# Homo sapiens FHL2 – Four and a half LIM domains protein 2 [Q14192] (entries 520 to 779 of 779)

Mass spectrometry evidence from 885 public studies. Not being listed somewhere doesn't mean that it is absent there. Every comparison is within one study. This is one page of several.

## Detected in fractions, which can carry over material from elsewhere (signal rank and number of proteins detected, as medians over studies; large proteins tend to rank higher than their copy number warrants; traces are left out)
* engineered vascular tissue, ECM-enriched extract (guanidine) | #240 of 7800 (1 study)
* IMR-90 cells, soluble fraction | #240 of 7100 (1 study)
* fibroblasts, cytosol | #270 of 6100 (1 study)
* cancer-associated myofibroblasts, culture medium | #110 of 1000 (1 study)
* fibroblasts, cytosol (Homo sapiens with Murine respirovirus) | #270 of 5900 (1 study)
* HUVEC, culture medium | #230 of 3100 (1 study)
* engineered vascular tissue, soluble extract | #440 of 8100 (1 study)
* aorta, heparin cation exchange peak | #210 of 1900 (1 study)
* U2OS cells, microtubule-enriched residue | #270 of 2800 (1 study)
* brain microvascular endothelial cells, extracellular vesicles | #280 of 2900 (1 study)
* placental mesenchymal stromal cells, extracellular vesicles | #170 of 880 (1 study)
* foreskin fibroblasts, cytoplasm | #600 of 5900 (1 study)
* aorta, anion exchange late peak | #320 of 1700 (1 study)
* bone marrow mesenchymal stem cells, culture medium | #240 of 870 (1 study)
* RPE1 cells, DNA-protein cross-links | #440 of 2200 (1 study)
* pancreatic cancer cell lines, cell surface | #570 of 3600 (1 study)
* pancreatic stellate cells, cell surface | #420 of 1800 (1 study)
* aorta, whole extract | #360 of 1200 (1 study)
* cancer-associated fibroblasts, culture medium | #650 of 4100 (1 study)
* myotubes, culture medium | #510 of 2500 (1 study)
* iPSC-derived cardiomyocytes, culture medium | #400 of 1500 (1 study)
* iPSC-derived astrocytes, extracellular vesicles | #630 of 3600 (1 study)
* PANC-1 cells, extracellular vesicles | #530 of 2500 (1 study)
* keratinocytes, culture medium | #430 of 1600 (1 study)
* pancreatic stellate cells, culture medium | #490 of 2100 (1 study)
* BJ fibroblasts, protein aggregates | #410 of 1500 (1 study)
* fibroblasts, mitochondria-enriched membranes | #600 of 3100 (1 study)
* A549 cells, early endosomes (Homo sapiens with Influenza A virus) | #1000 of 7400 (1 study)
* iPSC-derived astrocytes, extracellular vesicles (Homo sapiens with JC polyomavirus) | #740 of 3600 (1 study)
* HNSCC cell lines, culture medium | #700 of 3000 (1 study)
* glioblastoma cells, culture medium | #620 of 2400 (1 study)
* fibroblasts, mitochondria | #650 of 2300 (1 study)
* lung cancer cell lines, culture medium | #880 of 4100 (1 study)
* fibroblasts, organelles (Homo sapiens with Murine respirovirus) | #1200 of 6700 (1 study)
* RPE1 cells, chromatin | #1000 of 4600 (1 study)
* fibroblasts, organelles | #1200 of 6700 (1 study)
* colorectal cancer cell lines, culture medium | #990 of 4100 (1 study)
* cerebral cortex, microvessels | #1200 of 6100 (1 study)
* pancreatic cancer cell lines, culture medium | #1100 of 4100 (1 study)
* fibroblasts, nucleus | #1500 of 6600 (1 study)
* fibroblasts, nucleus (Homo sapiens with Murine respirovirus) | #1500 of 6600 (1 study)
* A549 cells, late endosomes (Homo sapiens with Influenza A virus) | #1600 of 7200 (1 study)
* glioblastoma cells, mitochondria-associated membranes | #1800 of 7500 (1 study)

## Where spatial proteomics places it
* dense cytosol | MRC-5 cells, fibroblasts
* cytoplasm | MRC-5 cells, fibroblasts
* cytosol | HFFF2 cells, SGBS adipocytes, HaCaT cells, A549 cells

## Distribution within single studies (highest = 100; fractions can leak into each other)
* pleura cancer cell lines 100, biliary tract cancer cell lines 94, kidney cancer cell lines 93, thyroid cancer cells 72, down to haematopoietic and lymphoid cancer cell lines 6
* HCC1954 cells 100, HCC1937 cells 59, HCC70 cells 38, SK-BR-3 cells 36, down to MCF7 cells 19
* BT-20 cells 100, T47D cells 63, HCC1143 cells 52, HCC38 cells 42, down to MCF7 cells 17
* MDA-MB-468 cells 100, MDA-MB-231 cells 56, HCC1937 cells 39, SUM185PE cells 34, down to MDA-MB-453 cells 18
* hepatic stellate cells 100, liver sinusoidal endothelial cells 5
* left ventricle 100, right atrium 32, left atrium 10
* foreskin fibroblasts 100, induced pluripotent stem cells 19, embryoid bodies 16
* RKO cells 100, HT-29 cells 71, induced pluripotent stem cells 39
* foreskin fibroblasts 100, embryoid bodies 36, embryonic stem cells 30
* foreskin fibroblasts 100, embryoid bodies 45, embryonic stem cells 38
* HEL92.1.7 cells 100, UT-7 cells 36, SKM-1 cells 9, OCI-AML5 cells 3, down to THP-1 cells 2
* RPMI-7951 cells 100, G-361 cells 38, SK-MEL-1 cells 25, A375 cells 22, down to SK-MEL-3 cells 2
* KARPAS-45 cells 100, MOLT-3 cells 70, A3 cells 64, Jurkat cells 61, down to COG-LL-394h cells 2
* SU.86.86 cells 100, COR-L24 cells 38, KYSE-270 cells 20
* foreskin fibroblasts 100, 2102Ep cells 10
* HFE cells 100, MKN cells 40
* CAL-33 cells 100, SK-N-AS cells 22, HEK293T cells 13, Jurkat cells 8
* RPE1 cells 100, U2OS cells 53, HCT116 cells 13, HEK293T cells 4
* LPS141 cells 100, SK-MEL-147 cells 80, BLM cells 64, A431 cells 37, down to MCF7 cells 3
* cancer-associated fibroblasts culture medium 100, lung cancer cell lines culture medium 72, colorectal cancer cell lines culture medium 60, pancreatic cancer cell lines culture medium 51
* PANC-1 cells 100, HPAC cells 39, MIA PaCa-2 cells 20, SW1990 cells 17, down to Panc 10.05 cells 14
* U2OS cells 100, RKO cells 99, GAMG cells 93, A549 cells 24, down to LNCaP cells 1
* HLF cells 100, SNU-182 cells 84, PH5CH cells 64, HLE cells 59, down to PLC/PRF/5 cells 1
* NCI-H23 cells culture medium 100, NCI-H1975 cells culture medium 79, NCI-H1437 cells culture medium 36
* astrocytes membranes 100, GIN8 cells membranes 50, GIN28 cells membranes 38, GIN31 cells membranes 4
* pancreatic stellate cells 100, PANC-1 and stellate cell co-culture 45, PANC-1 cells 30
* pancreatic stellate cells 100, PANC-1 and stellate cell co-culture 37, PANC-1 cells 21
* SK-OV-3 cells 100, JHOC-5 cells 63, KURAMOCHI cells 57, ES-2 cells 46, down to A2780 cells 2
* fractions of aorta: heparin cation exchange peak 100, whole extract 73, anion exchange late peak 35

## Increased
* auranofin vs untreated control, in human A375 melanoma cells: 1.9x (n=3)
* riboflavin-deficient vs 1 µM riboflavin medium, 96 h, in human A375 melanoma cells: 2x (n=5)
* riboflavin-deficient vs 1 µM riboflavin medium, 144 h, in human A375 melanoma cells: 1.8x (n=5)
* actinomycin D + nutlin-3a vs untreated, in human A549 lung carcinoma cells (lysate): 2.5x (n=3)
* cisplatin vs dimethylformamide vehicle, in human A549 lung carcinoma cells: 2.3x (n=5)
* doxycycline-induced EWSR1-FLI1 knockdown vs untreated, in human A673 Ewing sarcoma cells with doxycycline-inducible EWSR1-FLI1 shRNA: 2.3x (n=3)
* TGF-β1 (2 ng/ml, days 7-13) vs untreated, both at day 13, in primary human alveolar type 2 epithelial cells cultured in decellularized human lung slices (newly synthesized proteins): 2.5x (n=4)
* LPS (24 h) vs untreated, in differentiated polarized monolayers of human ARPE-19 cells: 1.4x (n=3)
* Crohn's disease affected area vs control, in ascending colon biopsies from pediatric patients: 1.6x (n=32)
* ulcerative colitis affected area vs control, in ascending colon biopsies from pediatric patients: 2.3x (n=30)
* osteogenic induction for 14 days vs growth medium (day 0), mock control cells, in human ASC/TERT1 adipose-derived mesenchymal stem cells carrying an empty vector: 2.6x (n=3)
* osteogenic induction for 14 days vs growth medium (day 0), control shRNA cells, in human ASC/TERT1 adipose-derived mesenchymal stem cells carrying a control shRNA vector: 1.7x (n=3)
* triple-negative breast tumor vs matched adjacent non-tumor tissue, in surgically resected breast tissue from patients with triple-negative breast cancer: 1.8x (n=9)
* SARS-CoV-2 infection (24 h) vs mock, in human Calu-3 cells: 1.7x (n=3)
* colorectal cancer tumor vs adjacent normal tissue, in colon tissue from colorectal cancer patients: 2.2x (n=45)
* colorectal adenocarcinoma vs matched benign colonic mucosa, in colorectal adenocarcinoma tissue of colorectal cancer patients vs colonic mucosa of colorectal cancer patients: 1.9x (n=15)
* Plasmax vs DMEM culture medium, in human CRL-1620 brain cancer cells: quantified only in Plasmax (n=3)
* neoplastic parenchyma vs histologically healthy acinar parenchyma, in microdissected parenchymal regions of pancreas from pancreatic ductal adenocarcinoma patients: 5.6x (n=9)
* YRDC knockdown vs control knockdown, both in high threonine medium, in human GSC456 glioblastoma stem cells: 1.6x (n=4)
* TGFB1 (10 ng/mL, 48 h) vs untreated, in human HCCLM3 hepatocellular carcinoma cells: 1.8x (n=3)
* MRPS31 knockout vs wild type, in human HEK293 cells: 1.6x (n=4)
* COX6B1 knockout vs wild type, in human HEK293 cells: 1.9x (n=3)
* ATP5F1B knockout vs wild type, in human HEK293 cells: 6.1x (n=3)
* SDHA knockout vs control, in human HEK293 cells: 4.6x (n=3)
* hypoxia (1% O2, 1 week) vs normoxia (21% O2), in human HEK293 wild-type cells: 3.3x (n=3)
* cysteine-free medium vs complete medium (24 h), in human HEK293T cells: 2.7x (n=4)
* PSTK knockout vs wild type, in human HT-1080 cells: 2x (n=5)
* PSTK knockout vs wild type, both treated with BSO, in human HT-1080 cells: 2.6x (n=5)
* PHD2 and GSTP1 double knockout vs control, in human HT29 colorectal cancer cells: 2x (n=3)
* 25 µM mitragynine (24 h) vs DMSO vehicle, in human HT-29 colorectal adenocarcinoma cells: 1.5x (n=5)
* 50 µM mitragynine (24 h) vs DMSO vehicle, in human HT-29 colorectal adenocarcinoma cells: 1.5x (n=5)
* ionizing radiation-induced senescence vs proliferating cells, in human hTERT RPE-1 retinal pigment epithelial cells: 1.6x (n=4)
* pro-fibrotic conditions (no bFGF, higher seeding density) vs control (bFGF), in decellularized extracellular matrix deposited by iPSC-derived cardiac fibroblasts: 7.1x (n=3)
* day 60 vs day 5 of maturation, wild type, in human iPSC-derived cardiomyocytes: 190x (n=3)
* day 60 vs day 5 of maturation, cTnC D65A mutant, in human iPSC-derived cardiomyocytes: 30x (n=3)
* passage 0 vs day 17 of differentiation, in human induced pluripotent stem cells differentiated into keratinocytes in culture: 3.2x (n=5)
* apical-out suspension culture vs Matrigel culture, both in differentiation medium for 6 days, in human jejunal enteroids derived from adult stem cells: 1.8x (n=4)
* imatinib-resistant ImR vs parental K562, both drug-free, in human K562 chronic myeloid leukemia cells and their imatinib-resistant derivative ImR: 1.8x (n=4)
* day 34 vs day 22 of differentiation, in kidney organoids differentiated from human induced pluripotent stem cells: 2.5x (n=3)
* TGF-β1 (72 h) vs untreated, in culture medium of human kidney PDGFRβ+ mesenchymal cells: 1.5x (n=3)
* TGF-β1 (96 h) vs untreated, in culture medium of human kidney PDGFRβ+ mesenchymal cells: 1.6x (n=3)
* severe alcohol-related hepatitis vs healthy liver, in RIPA-soluble protein fraction of human liver tissue: 5.1x (n=11)
* severe alcohol-related hepatitis vs healthy liver, in RIPA-insoluble protein fraction of human liver tissue: 11x (n=11)
* MALAT1 knockdown vs negative control, in human LM3 hepatocellular carcinoma cells: 2.3x (n=3)
* lung tumor vs normal tumor-adjacent tissue, in lung tissue of non-small cell lung cancer patients: 3.4x (n=25)
* TGF-β1 (10 days) vs untreated, in human MCF10A cells: 2x (n=2)
* palbociclib (7 days) vs DMSO, serum-free medium for the last 24 h, in human MDA-MB-231 breast cancer cells: 1.4x (n=3)
* palbociclib (7 days) vs DMSO, in serum-free culture medium of human MDA-MB-231 breast cancer cells: 1.4x (n=3)
* CPYPP (10 µM, 24 h) vs untreated, in human MDA-MB-435 cells: 1.8x (n=2)
* day 59 duct-like organoids vs day 13 pancreatic progenitors, in pancreatic cells differentiated in vitro from human embryonic stem cell line HUES8: 1.7x (n=3)
* 5 uM brequinar (7 days) vs DMSO, in human PaTu-8902 pancreatic cancer cells: 1.5x (n=3)
* signet ring carcinoma cells vs non-cancerous epithelial cells, in laser-microdissected cells from formalin-fixed prostate tissue of a patient with signet ring cell carcinoma: 1.9x (n=3)
* doxycycline-induced EWSR1-FLI1 knockdown vs untreated, in human RD-ES Ewing sarcoma cells with doxycycline-inducible EWSR1-FLI1 shRNA: 2.2x (n=3)
* 12 h after enzymatic dissociation vs undissociated monolayer, in human induced pluripotent stem cell-derived retinal pigment epithelium monolayers: 1.8x (n=3)
* 48 h after enzymatic dissociation vs undissociated monolayer, in human induced pluripotent stem cell-derived retinal pigment epithelium monolayers: 2.1x (n=3)
* 10 µM TCBPA vs DMSO (4 days), in in vitro differentiated human SGBS adipocytes: 1.5x (n=4)
* 10 µM TBBPA vs DMSO (8 days), in in vitro differentiated human SGBS adipocytes: 1.9x (n=4)
* FT671 vs DMSO, undifferentiated, in human SH-SY5Y neuroblastoma cells: 3.6x (n=3)
* differentiation for 10 days vs undifferentiated, wild type, in human SH-SY5Y neuroblastoma cells: 1.6x (n=3)
* BAP1 overexpression vs control, after syncytiotrophoblast differentiation, in syncytiotrophoblasts differentiated in culture from human trophoblast stem cells: 2.4x (n=3)
* temozolomide for 21 days vs untreated, in human U251 glioblastoma cells under continuous temozolomide treatment: 1.8x (n=5)
* Nutlin-3a (24 h) vs DMSO, in parental cells, in human U2OS osteosarcoma cells: 2.1x (n=10)
* Nutlin-3a (24 h) vs DMSO, in RFX7 knock-out cells, in human U2OS osteosarcoma cells: 1.9x (n=10)
* aging vs control, in human WI-38 fibroblast cells: 2.6x

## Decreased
* 22Rv1 prostate cancer cells vs benign RWPE-1 cells, both in MEM, in human 22Rv1 prostate cancer cells vs human RWPE-1 benign prostate epithelial cells: quantified only in RWPE-1 MEM (n=3)
* adrenocortical tumour vs normal adrenal tissue, in adrenal gland tissue from children: 1.6x (n=32)
* Y-39983 ROCK inhibitor (1 µM, 48 h) vs vehicle control, in human ARPE-19 retinal pigment epithelial cells: 2.8x (n=3)
* SARS-CoV-2 infection vs mock, in primary human brain astrocytes cultured from healthy cortical tissue: 1.6x (n=3)
* HIV-1 and SARS-CoV-2 co-infection vs mock, in primary human brain astrocytes cultured from healthy cortical tissue: 2x (n=3)
* adipogenic differentiation (14 days) vs undifferentiated, in human bone marrow-derived mesenchymal stromal cells expanded in culture: 4.5x (n=5)
* ERRα shRNA knockdown vs control shRNA, in human Caki-1 clear cell renal carcinoma cells: 2.5x (n=3)
* cortical organoids (IDMA medium) vs undifferentiated iPSCs, in 10-week cortical organoids differentiated from human induced pluripotent stem cells vs human induced pluripotent stem cells (UCLiOO017-A-1 line): quantified only in iPSC (n=3)
* FBL knockdown vs scrambled control, 96 h, in cultured human cells: 1.6x (n=3)
* 14 days of differentiation (PBS) vs undifferentiated, in human neural stem cells differentiated in culture for 14 days vs human neural stem cells in culture: 3.5x (n=3)
* 40 µM berberine vs DMSO control, in human DLD-1 colon cancer cells: 2.1x (n=3, technical repeats)
* menadione vs untreated, in human DU145 prostate cancer cells: 1.7x (n=4)
* 5 µM FRB56 vs untreated, in patient-derived GNS166 glioma stem cells cultured as adherent neural stem cell cultures: 1.8x (n=4)
* IFNα2a vs untreated, in USP18 knockout, in human HAP1 cells: quantified only in KO (n=3)
* 20 µM berberine vs DMSO control, in human HCT116 colon cancer cells: 4.6x (n=3, technical repeats)
* chronic heat stress 39 °C for 4 days vs 37 °C, wild type, in human HEK293T cells: 1.6x (n=3)
* chronic heat stress 39 °C for 1 day vs 37 °C, Hsp90α knockout, in human HEK293T cells: 1.5x (n=3)
* miR-34a vs negative control siRNA, in human HEK293T cells: 1.3x (n=5)
* abasic-modified miR-34a vs negative control siRNA, in human HEK293T cells: 1.3x (n=5)
* simvastatin (25 µM, 48 h) vs vehicle control, in human HepG2 cells: 2x (n=3, technical repeats)
* HCMV infection (72 h) vs mock, in wild-type cells, in human HFF-1 foreskin fibroblasts: 2.2x (n=4)
* HCMV infection (72 h) vs mock, in ZAP knockout cells, in human HFF-1 foreskin fibroblasts: 2.4x (n=4)
* Torin2 (24 h) vs DMSO, in human HMC3 microglial cells: 1.9x (n=3)
* RSL3 vs vehicle (DMSO), in human HT-1080 fibrosarcoma cells: 1.6x (n=3)
* 10 mM FAC with copper vs untreated, in human Huh7 hepatoma cells: 2.1x (n=4)
* 10 mM FAC with copper vs 10 mM FAC alone, in human Huh7 hepatoma cells: 1.5x (n=4)
* induced hepatocytes vs iPSCs, both control, in induced hepatocytes differentiated from human iPSCs in culture vs human induced pluripotent stem cells: 1.8x (n=5)
* Ngn2-induced neurons (18 days) vs hiPSCs, in human hiPSC-derived Ngn2-induced neurons vs human hiPSCs: 6.7x (n=2)
* day 40 neurons vs undifferentiated iPSCs, in human iPSC-derived NGN2-induced glial-free excitatory neurons (igNeurons) differentiated from iPSCs: quantified only in iPSC day 0 (n=3)
* day 7 of neuronal induction vs undifferentiated iPSCs, in human iPSC-derived cells carrying doxycycline-inducible NGN2, cultured feeder-free: quantified only in iPSC (n=3)
* day 14 of neuronal induction vs undifferentiated iPSCs, in human iPSC-derived cells carrying doxycycline-inducible NGN2, cultured feeder-free: 6.6x (n=3)
* iPSC 201B7 vs parental dermal fibroblasts, in human induced pluripotent stem cells 201B7 vs human dermal fibroblasts HDF1388 in culture: 12x (n=3)
* day 3 of neuronal differentiation vs undifferentiated iPSCs, in human KOLF2.1J iPSCs differentiated into neurons in culture: 4.8x (n=5)
* day 7 of neuronal differentiation vs undifferentiated iPSCs, in human KOLF2.1J iPSCs differentiated into neurons in culture: 5.6x (n=5)
* day 10 of neuronal differentiation vs undifferentiated iPSCs, in human KOLF2.1J iPSCs differentiated into neurons in culture: 7.5x (n=5)
* day 14 of neuronal differentiation vs undifferentiated iPSCs, in human KOLF2.1J iPSCs differentiated into neurons in culture: 9.9x (n=5); this study has 2 more such comparisons
* day 3 vs day 0 of doxycycline-induced NGN3 differentiation, in human NGN3-inducible iPSC-derived neurons (NGN3m line) differentiated in culture: 3.7x (n=3)
* day 5 vs day 0 of doxycycline-induced NGN3 differentiation, in human NGN3-inducible iPSC-derived neurons (NGN3m line) differentiated in culture: 6.3x (n=3)
* day 4 of differentiation vs day 0 iPSCs, in human Ff-I01 iPSCs differentiated into hepatocyte-like cells in 2D culture: 2.1x (n=2)
* day 7 of differentiation vs day 0 iPSCs, in human Ff-I01 iPSCs differentiated into hepatocyte-like cells in 2D culture: 2.8x (n=3)
* day 9 of differentiation vs day 0 iPSCs, in human Ff-I01 iPSCs differentiated into hepatocyte-like cells in 2D culture: 4.8x (n=3)
* day 11 of differentiation vs day 0 iPSCs, in human Ff-I01 iPSCs differentiated into hepatocyte-like cells in 2D culture: 11x (n=3); this study has 3 more such comparisons
* chronic BRAF-inhibitor resistant vs parental, both DMSO-treated, in human K029A melanoma cells: 1.5x (n=3)
* 10-fold excess cysteine vs complete medium (24 h), in human K562 cells: 2.7x (n=4)
* differentiation day 1 (24 h) vs proliferating myoblasts (day -1), in immortalized human KM155C25 skeletal muscle satellite cells: 1.3x (n=3)
* differentiation day 2 (48 h) vs proliferating myoblasts (day -1), in immortalized human KM155C25 skeletal muscle satellite cells: 1.6x (n=3)
* differentiation day 3 (72 h) vs proliferating myoblasts (day -1), in immortalized human KM155C25 skeletal muscle satellite cells: 2.2x (n=3)
* differentiation day 4 (96 h) vs proliferating myoblasts (day -1), in immortalized human KM155C25 skeletal muscle satellite cells: 2.4x (n=3)
* day 15 of differentiation vs day 0, wild type, in human LUHMES cells differentiated towards neurons in culture: 4.4x (n=3)
* A-83-01 vs no inhibitor, both with TGFb, in human LX2 hepatic stellate cells: 1.7x (n=3)
* STARD7 shRNA knockdown vs control shRNA, in human MCF7 breast cancer cells: 2.2x (n=3)
* IGF1 supplementation vs none, day 8 of differentiation, in primary human myotubes differentiated in culture from skeletal muscle myoblasts in serum-free medium: 1.5x (n=4)
* day 10 vs day 1 of differentiation, with IGF1, in primary human myotubes differentiated in culture from skeletal muscle myoblasts in serum-free medium: 1.9x (n=4)
* IFN-γ (48 h) vs no IFN-γ, both with PTP4A1 siRNA, in human NCI-H1944 lung adenocarcinoma cells: 1.4x (n=3)
* vvDD-IL2 vaccinia virus infection vs mock, in human PANC-1 pancreatic carcinoma cells: 1.7x (n=4)
* day 8 vs day 0 of neuronal induction, 2D culture, in human ReNcell neural stem cells differentiated into neurons: 1.5x (n=2)
* day 3 vs day 0 of neuronal induction, 3D culture, in human ReNcell neural stem cells differentiated into neurons: 1.6x (n=2)
* day 8 vs day 0 of neuronal induction, 3D culture, in human ReNcell neural stem cells differentiated into neurons: 1.4x (n=2)
* day 18 vs day 0 of neuronal induction, 3D culture, in human ReNcell neural stem cells differentiated into neurons: 1.4x (n=2)
* miR-143 mimic vs scrambled control miRNA, in primary human retinal endothelial cells: 1.7x (n=4)
* palbociclib alone (enlarged) vs palbociclib plus Torin1 for 6 days, in human RPE1 cells arrested in G1 with palbociclib: 1.3x (n=3)
* 10 µM TBBPS vs DMSO (8 days), in in vitro differentiated human SGBS adipocytes: 1.6x (n=4)
* retinoic acid in 10% FBS for 6 days vs undifferentiated, in human SH-SY5Y neuroblastoma cells: 1.9x (n=3)
* retinoic acid then retinoic acid plus TPA in 10% FBS for 6 days vs undifferentiated, in human SH-SY5Y neuroblastoma cells: 1.8x (n=3)
* 2 days after wounding vs 1 day after wounding, in full-thickness skin biopsies from leg wounds of healthy older adults: 1.4x (n=14)
* 7 days after wounding vs 1 day after wounding, in full-thickness skin biopsies from leg wounds of healthy older adults: 1.6x (n=14)
* PRDX6 knockout vs wild type, in human SNU475 hepatocarcinoma cells: 2x (n=4)
* 4 days vs 0 min of differentiation, in human pluripotent stem cells differentiating into cerebral organoids: 2x (n=4)
* 8 days vs 0 min of differentiation, in human pluripotent stem cells differentiating into cerebral organoids: 2.9x (n=4)
* GPX1 shRNA knockdown vs non-targeting control shRNA, in human T-5H-FC#1 myxoid liposarcoma model cells transduced with lentiviral shRNA, grown as adherent monolayer cultures: 1.6x (n=3)
* 2% DMSO vs N2B27 medium without DMSO, in human naive pluripotent stem cells differentiated in 2D culture toward trophectoderm: 1.9x
* TBXT-inhibiting DARPin D4 vs control DARPin E3_5, both with non-targeting sgRNA, in human UM-Chor1 chordoma cells expressing Cas9: 3.8x (n=3)
* TBXT-inhibiting DARPin D4 vs control DARPin E3_5, both with IGFBP3 knockout, in human UM-Chor1 chordoma cells expressing Cas9: 4.1x (n=3)

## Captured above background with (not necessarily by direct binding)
* anti-PP4C vs IgG, control shRNA, in immunoprecipitates from human 59M ovarian cancer cells: 3.4x (n=3)
* FLAG-PLIN5 pull-down vs FLAG-β-Gal pull-down, in anti-FLAG pull-downs from human AC16 cardiomyocytes: 5.4x (n=3)
* FLAG-PLIN5(Δ461-463) pull-down vs FLAG-β-Gal pull-down, in anti-FLAG pull-downs from human AC16 cardiomyocytes: 2.8x (n=3)
* modified AMANZI A RNA pull-down vs sense control RNA pull-down, in RNA pull-downs from nuclear extract of human cultured cells: 7.5x (n=3)
* unmodified AMANZI A RNA pull-down vs sense control RNA pull-down, in RNA pull-downs from nuclear extract of human cultured cells: 5.9x (n=3)
* AMANZI G RNA pull-down vs sense control RNA pull-down, in RNA pull-downs from nuclear extract of human cultured cells: 6x (n=3)
* RNA1.2 sense probe vs antisense probe, in lncRNA RAP-MS pull-downs from human foreskin fibroblasts lytically infected with HCMV Toledo: quantified only in RNA1.2 sense (n=2)
* YAP1 antibody IP in parental cells vs YAP1 antibody IP in YAP1 knockout cells, in endogenous immunopurifications from human HEK293A cells: 13x (n=3)
* FLAG-YARS1 pull-down vs FLAG tag alone, in anti-FLAG pull-downs from human HEK293T cells transfected with FLAG-tagged YARS1 vs anti-FLAG pull-downs from human HEK293T cells transfected with FLAG tag only: quantified only in FLAG-YARS1 (n=3)
* FLAG-STREP-Elongin-C/MYC-Elongin-B pull-down vs FLAG-STREP empty vector pull-down, in anti-FLAG/STREP affinity purifications from human HEK293T cells: quantified only in Elongin-C bait (n=3)
* ATG7(2) pull-down vs empty vector pull-down, in anti-FLAG pull-downs from human Huh7 cells: quantified only in ATG7(2) bait (n=3)
* FLAG-YAP S127A pull-down vs GFP control pull-down, in anti-FLAG pull-downs from human umbilical vein endothelial cells (HUVECs) transduced with adenovirus: 2x (n=3)
* ZDHHC20(Y181G) vs wild-type ZDHHC20, both labelled with 18-Bz probe, in probe-labelled, click-enriched proteins from human PANC-1 cells overexpressing ZDHHC20: quantified only in Y181G mutant (n=4)
* GFP-LEO1 pull-down vs blocked beads, untreated cells, in GFP-Trap pull-downs from human RPE1-hTERT cells expressing GFP-LEO1: 2x (n=4)
* StcE E447D pull-down vs unenriched lysate, in StcE E447D mucin pull-downs from human SK-BR-3 breast cancer cell lysate vs human SK-BR-3 breast cancer cell lysate: 40x (n=3)
* YFP-PML pull-down vs wild-type control pull-down, both untreated, in anti-GFP nanobody pull-downs from nuclear extracts of human U2OS cells: 6.1x (n=4)
* YFP-PML pull-down vs wild-type control pull-down, both treated with 1 uM arsenic for 2 h, in anti-GFP nanobody pull-downs from nuclear extracts of human U2OS cells: 4.1x (n=4)
* MCL1 pull-down vs control IgG, in HUWE1 siRNA cells, in immunoprecipitates from human U2OS cells: quantified only in MCL1 IP, HUWE1 knockdown (n=3)

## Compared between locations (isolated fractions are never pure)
* embryonal carcinoma cells vs foreskin fibroblasts, in Homo sapiens: 9.2x lower (n=3)
* late vs early endosomes, infected without amphotericin B, in Homo sapiens A549 cells: 1.6x lower (n=3)
* primary adipocytes vs stromal vascular fraction, in Homo sapiens: 3.9x lower (n=7)
* anion exchange late peak vs protein extract, in guanidine-HCl extracts of thoracic aortic aneurysm tissue from patients: 2.2x lower (n=4)
* CAF secretome vs colorectal cancer cell secretome, in Homo sapiens culture medium: 1.4x higher (n=9)
* embryonic stem cells vs foreskin fibroblasts, in Homo sapiens: quantified only in Fibroblasts (n=3)
* FOXJ1-positive vs FOXJ1-negative epithelium, in laser-microdissected epithelial cells from human fallopian tube lesions and high-grade serous carcinoma: 2.4x lower (n=25)
* fibroblasts vs embryonic stem cells, in Homo sapiens: 4.7x higher (n=3)
* fibroblasts vs iPSCs, in Homo sapiens: 5.2x higher (n=3)
* foreskin fibroblasts vs H9 embryonic stem cells, in Homo sapiens: 3.3x higher (n=3)
* foreskin fibroblasts vs HS980 embryonic stem cells, in Homo sapiens: 2.6x higher (n=3)
* nuclear vs cytoplasmic fraction, mock-infected, in Homo sapiens foreskin fibroblasts: 5.7x lower (n=3)
* HepG2 cells vs PH5CH hepatocytes, in Homo sapiens: 5.5x lower (n=3)
* HT-29 cells vs iPSCs, in Homo sapiens: 1.7x higher (n=3)
* KURAMOCHI vs OVSAHO cells, in Homo sapiens: 3.4x higher (n=6)
* KURAMOCHI vs NIHOVCAR3 cells, in Homo sapiens: 3.2x higher (n=6)
* KURAMOCHI vs CAOV3 cells, in Homo sapiens: 1.8x higher (n=6)
* left atrium vs left ventricle, in human heart tissue biopsies from patients undergoing mitral valve surgery: 9.3x lower (n=3)
* ductal organoids vs exocrine tissue, in Homo sapiens: quantified only in Ductal organoids (n=2)
* stroma vs tumor epithelium, in Homo sapiens: 3x higher (n=15)
* RKO cells vs iPSCs, in Homo sapiens: 2.5x higher (n=3)
* SCC-25 cells vs HSC-6 cells, in Homo sapiens: 2.5x higher (n=3)
* fibroblast-like synoviocytes vs mesenchymal stromal cells, in Homo sapiens: 2.2x lower (n=5)

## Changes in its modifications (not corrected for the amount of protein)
* K220 ubiquitylation (GlyGly on lysine) (Q14192): atrial fibrillation vs sinus rhythm, in left atrial appendage tissue of patients undergoing cardiac valve surgery: 2.3x higher (n=3)
* K253 ubiquitylation (GlyGly on lysine) (Q14192): atrial fibrillation vs sinus rhythm, in left atrial appendage tissue of patients undergoing cardiac valve surgery: 1.8x higher (n=3)
* S238 phosphorylation (Q14192): 10% serum (10 min) vs untreated, in human cardiac myocytes (HCM) in culture: 3.6x higher (n=4)
* S238 phosphorylation (Q14192): okadaic acid vs untreated, in human retinal pigment epithelial cells: 3.5x higher (n=3)
* S238 phosphorylation (Q14192): DYRK1B-SFB overexpression (doxycycline, 36 h) vs DYRK1B control line, in human RPE1 epithelial cells: 1.8x higher (n=2)
* S74 phosphorylation (Q14192): differentiated adipocytes (solvent) vs preadipocytes, in differentiated human SGBS adipocytes at day 12 vs human SGBS preadipocytes: 4x lower (n=4)
* Y346 phosphorylation (J3KNW4): pancreatic tumor vs non-tumor tissue, in human pancreatic tissue: 3.2x higher (n=15)